## Yarrowia lipolytica RPB5 (Note:Similar to RPB5 DNA-directed RNA polymerases I, II, and III subunit RPABC1 (Yarrowia lipolytica (strain CLIB 122 / E 150)))

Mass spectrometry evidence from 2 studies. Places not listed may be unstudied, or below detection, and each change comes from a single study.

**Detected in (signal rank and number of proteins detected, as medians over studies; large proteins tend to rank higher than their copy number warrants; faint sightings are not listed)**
  cultured cells — no. 2000 of 4300 (2 studies, 1600 to 2400)

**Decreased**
  29 h vs 8 h — Yarrowia lipolytica W29 cells in a time-course culture — 1.8x (n=2)
  50 h vs 8 h — Yarrowia lipolytica W29 cells in a time-course culture — 1.8x (n=3)